**Plexin-B1 (Plxnb1) in Mus musculus**

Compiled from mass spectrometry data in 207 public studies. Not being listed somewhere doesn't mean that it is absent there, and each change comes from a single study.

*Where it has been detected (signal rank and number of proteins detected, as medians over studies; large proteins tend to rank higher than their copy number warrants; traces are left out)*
• thalamus  #1100 of 8800 (1 study)
• hepatoma cells  #1300 of 8600 (1 study)
• glomeruli  #1500 of 9700 (1 study)
• kidney glomerulus  #1500 of 8800 (1 study)
• astrocytes  #1400 of 6800 (2 studies, 1200 to 1600)
• dorsal root ganglion  #1500 of 7900 (3 studies, 1200 to 1900)
• spinal cord stem cell cultures  #1400 of 4900 (1 study)
• cerebral cortex  #1700 of 6300 (11 studies, middle half 1400 to 2300)
• prefrontal cortex  #1600 of 5600 (4 studies, 1400 to 2100)
• olfactory bulb  #1600 of 5200 (2 studies, 1300 to 1800)
• cerebrospinal fluid  #1000 of 2100 (2 studies, 840 to 1200)
• nucleus accumbens  #1600 of 5400 (1 study)
• cortical astrocytes  #1800 of 6500 (1 study)
• ovary  #1700 of 5900 (1 study)
• hippocampus  #1600 of 4800 (33 studies, middle half 1200 to 1800)
• dentate gyrus  #1400 of 3800 (2 studies, 1300 to 1600)
• brain  #1800 of 5700 (36 studies, middle half 1400 to 2200)
• striatum  #1900 of 6100 (6 studies, 1100 to 2900)
• embryo head  #2100 of 7400 (1 study)
• MIN6 cells  #2200 of 8300 (1 study)
• podocytes  #1800 of 5500 (2 studies, 1400 to 2200)
• hypothalamus  #2000 of 6300 (5 studies, 1400 to 2600)
• glomerulus  #2000 of 6200 (4 studies, 1800 to 2100)
• cerebral microvessels  #1200 of 2300 (1 study)
• cerebellum  #1900 of 5700 (8 studies, middle half 1800 to 2200)
• brainstem  #1800 of 5000 (2 studies)
• cortex  #1900 of 5400 (2 studies, 1400 to 2300)
• frontal cortex  #2000 of 5400 (2 studies, 1800 to 2100)
• cortical cultures (Mus musculus with Human alphaherpesvirus 1)  #1800 of 4100 (1 study)
• forebrain  #2400 of 7600 (1 study)
• corpus callosum  #2000 of 5100 (2 studies, 1700 to 2200)
• spinal cord  #2100 of 5300 (2 studies, 2000 to 2200)
• hippocampal slice culture  #1200 of 1800 (1 study)
• ventral tegmental area  #1700 of 3200 (1 study)
• neocortex  #2200 of 5100 (1 study)
• cortico-hippocampal neurons  #1900 of 3800 (1 study)
• Hepa 1-6 cells  #2800 of 7800 (1 study)
• cortical cultures  #2100 of 4200 (1 study)
• B16-F10 cells  #3000 of 7400 (1 study)
• retina  #3000 of 6700 (4 studies, 2000 to 4400)
• posterior presomitic mesoderm  #3200 of 7400 (1 study)
• embryonic cerebral cortex  #2900 of 6200 (2 studies, 2700 to 3100)
• sciatic nerve  #3200 of 7000 (3 studies, 2200 to 3200)
• heart left ventricle  #2700 of 5000 (1 study)
• hippocampal neurons  #3400 of 7300 (2 studies, 3200 to 3600)
• anterior presomitic mesoderm  #3500 of 7500 (1 study)
• brain endothelial cells  #3000 of 5500 (3 studies, 2700 to 4400)
• cortical neurons  #3400 of 6500 (4 studies, 3300 to 3800)
• somites  #3700 of 7500 (1 study)
• cortical neurons (Mus musculus with West Nile virus)  #3000 of 4800 (1 study)
• cancer-associated fibroblasts  #3300 of 5500 (1 study)
• kidney  #3400 of 5800 (7 studies, 2200 to 4900)
• liver  #3700 of 6500 (22 studies, middle half 2800 to 4000)
• cardiomyocytes  #3400 of 5500 (1 study)
• NSC-34 cells  #3700 of 6300 (1 study)
• embryo  #3600 of 5700 (1 study)
• head  #3600 of 5800 (1 study)
• neural retina  #3800 of 6200 (2 studies, 3100 to 4400)
• thoracic aorta  #4400 of 7900 (1 study)
• hepatocytes  #3800 of 5800 (2 studies, 2500 to 5100)
• N9 microglia  #4000 of 6300 (1 study)
• hippocampal graft (Homo sapiens with Mus musculus)  #4400 of 7600 (1 study)
• CD8+ T cells  #4600 of 7700 (1 study)
• lung  #4500 of 6600 (7 studies, 1200 to 4700)
• embryonic fibroblasts  #4600 of 6700 (1 study)
• stomach  #4800 of 7100 (1 study)
• primary neurons  #6200 of 9200 (1 study)

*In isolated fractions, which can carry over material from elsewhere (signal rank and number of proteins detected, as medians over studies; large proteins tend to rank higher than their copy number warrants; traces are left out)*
• brain, membranes  #230 of 4300 (2 studies, 180 to 280)
• forebrain, integral membranes  #320 of 1900 (1 study)
• cerebral cortex, synaptoneurosomes  #820 of 8600 (1 study)
• brain, extracellular vesicles  #520 of 2900 (2 studies, 420 to 630)
• hippocampus, FACS-sorted mossy fiber synaptosomes  #570 of 2400 (1 study)
• brain, synaptoneurosomes  #800 of 4300 (1 study)
• brain, synaptic vesicles  #810 of 3100 (1 study)
• striatum, synaptosomes  #1400 of 7800 (1 study)
• hippocampus, synaptosomes  #1100 of 4900 (2 studies, 1000 to 1300)
• cerebral cortex, synaptosomes  #1100 of 4800 (1 study)

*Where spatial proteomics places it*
• plasma membrane  cortical neurons, primary neurons, liver, E14TG2a cells

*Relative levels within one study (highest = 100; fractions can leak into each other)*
• podocytes 100, mesangial cells 26
• brain 100, kidney 29, liver 22
• brain 100, liver 45, kidney 43
• brain 100, heart 35, stomach 26, spleen 25, down to kidney 20
• dorsal root ganglion 100, dorsal spinal cord 77, sciatic nerve 24
• fractions of neural stem cells: nucleus 100, whole 49, cytosol 44
• fractions of 4T1 cells: small extracellular vesicles 100, motile vesicles 53, blebbisomes 22, large extracellular vesicles 18, down to 2800 g pellet 18

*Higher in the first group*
• mitochondria isolated from liver of adult C3H/HeJ mice | DEN-induced tumor vs saline-treated liver | 3.3x (n=8)
• mitochondria isolated from liver of adult C3H/HeJ mice | DEN-induced tumor vs nontumor tissue of DEN-treated mice | 7.1x (n=9)
• synaptic membrane fraction from striatum of mice | glutamatergic neuron-specific Fbxo7 knockout vs wild type | 1.8x (n=3)

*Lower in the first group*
• mouse embryonic fibroblasts and early iPSC colonies during reprogramming with Yamanaka factors | day 3 vs day 0 of reprogramming, CYLD-deficient | quantified only in KO day 0 (n=3)
• NP-40 soluble fraction of left ventricles of 14-17 week old mice | Rbm20 P635L knock-in vs wild type | 1.5x (n=6)
• NP-40 soluble fraction of left ventricles of 14-17 week old mice | Rbm20 R636Q knock-in vs wild type | 1.6x (n=6)
• mouse Hepa1-6 hepatoma cells | 6-AN/Cys@ZIF-8 (24 h) vs untreated | 1.8x (n=4)
• liver of mice | liver-specific Lonp1 knockout vs wild type | 1.6x (n=3)
• oocyte-like cells (mini-oocytes) induced in culture from mouse embryonic stem cells vs fully grown oocytes collected from ovaries of mice | 4F mini-oocytes (day 21) vs in vivo fully grown oocytes | quantified only in In vivo oocytes (n=3)
• right ventricle of mice | Pkp2 conditional knockout vs control | 1.4x (n=5)
• sciatic nerve of 4-week-old male mice | spared nerve injury vs sham surgery, 14 days after | 1.5x (n=6)

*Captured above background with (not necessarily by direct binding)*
• cerebellum homogenates of 5-week-old mice | photosensitizer compound 2 vs control compound | 15x (n=3)
• biotin-labeled proteins enriched from mouse cerebellum after in vivo photo-proximity labeling with GRID2 nanobody Nb381-DBF and labeling reagent 3 (Hyd-PEG4-dBt) | light irradiation (100 mA) vs no light | 2.3x (n=2)

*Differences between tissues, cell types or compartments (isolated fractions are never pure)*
• extracellular vesicles from mouse 4T1 breast cancer cells | MoVes vs large EVs | 2.5x higher (n=3)
• Mus musculus | brain capillary fraction vs whole brain lysate | 1.6x lower (n=4)
• Mus musculus | isolated brain endothelial cells vs full brain tissue | 2.2x lower (n=4)
• Mus musculus | kidney vs brain | 3.6x lower (n=2)
• Mus musculus | kidney vs brain | 2.3x lower (n=2)
• Mus musculus | liver vs brain | 4.5x lower (n=2)
• Mus musculus | liver vs brain | 2.2x lower (n=2)
• mouse neural stem cells | nucleus vs whole cell input | 2x higher (n=4)
• mouse neural stem cells | nucleus vs cytosol | 2.3x higher (n=4)
• Mus musculus | podocytes vs endothelial cells | quantified only in podocyte (n=5)

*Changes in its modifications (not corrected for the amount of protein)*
• T705 O-GalNAc glycosylation (Q8CJH3): submandibular gland of six-month-old female mice | Galnt3 knockout vs wild type | 1.3x higher (n=2)